Escherichia coli pdxJ Pyridoxine 5'-phosphate synthase

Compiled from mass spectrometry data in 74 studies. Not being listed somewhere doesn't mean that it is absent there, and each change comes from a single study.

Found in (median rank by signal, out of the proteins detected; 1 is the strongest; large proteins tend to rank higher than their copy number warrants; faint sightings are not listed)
bdelloplasts (Escherichia coli with Bdellovibrio bacteriovorus); #230 of 670 (1 study)
adhered cells; #380 of 1000 (1 study)
biofilm; #610 of 2100 (2 studies, 580 to 630)
cultured cells (Escherichia coli with Escherichia phage hildybeyeler); #650 of 2400 (1 study)
cultured cells (Escherichia coli with Escherichia virus T7); #700 of 2700 (1 study)
cultured cells; #570 of 1700 (63 studies, middle half 460 to 680)
cultured cells (Escherichia coli with Piromyces finnis); #620 of 1600 (1 study)
cultured cells (Escherichia coli with Eggerthella lenta); #570 of 1300 (1 study)
biofilm (Proteus mirabilis with Escherichia coli); #2400 of 5300 (1 study)
biofilm (Proteus mirabilis with Escherichia coli with Enterococcus faecalis); #2700 of 5700 (1 study)
SNU-C5 cells (Homo sapiens with Escherichia coli); #5600 of 9100 (1 study)

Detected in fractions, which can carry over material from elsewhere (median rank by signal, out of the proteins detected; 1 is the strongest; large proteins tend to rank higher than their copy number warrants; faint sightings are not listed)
cultured cells, soluble high molecular weight fraction; #220 of 1800 (1 study)
culture medium (Escherichia phage lambda with Escherichia coli); #300 of 1500 (1 study)
cultured cells, soluble fraction; #430 of 2100 (1 study)

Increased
Escherichia coli W3110 Δrha cells carrying a rhamnose-inducible expression vector, grown in LB | periplasmic hGH production (DsbA signal peptide) vs empty vector | 1.8x (n=3)
Escherichia coli W3110 Δrha cells carrying a rhamnose-inducible expression vector, grown in LB | periplasmic hGH production (Hbp signal peptide) vs empty vector | 2.2x (n=3)
Escherichia coli W3110 Δrha cells carrying a rhamnose-inducible expression vector, grown in LB | periplasmic hGH production (OmpA signal peptide) vs empty vector | 2.1x (n=3)
Escherichia coli W3110 Δrha cells carrying a rhamnose-inducible expression vector, grown in LB | periplasmic hGH production (PhoA signal peptide) vs empty vector | 2x (n=3)
human SNU-C5 colorectal cancer cells | EPEC-0 infection (2 h) vs uninfected | 7.5x (n=2)
human SNU-C5 colorectal cancer cells | EPEC-1 infection (2 h) vs uninfected | 30x (n=2)
human SNU-C5 colorectal cancer cells | EPEC-2 infection (2 h) vs uninfected | 23x (n=2)
human SNU-C5 colorectal cancer cells | EPEC-1 TirAA infection (2 h) vs uninfected | 36x (n=2)

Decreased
Escherichia coli K-12 MG1655 cells grown in MOPS glucose minimal medium | aerobic vs anaerobic growth, wild type | 4.9x (n=3)
Escherichia coli K-12 cultures | reduced CM-AMP1 (sub-lethal) vs untreated | 2.6x (n=5)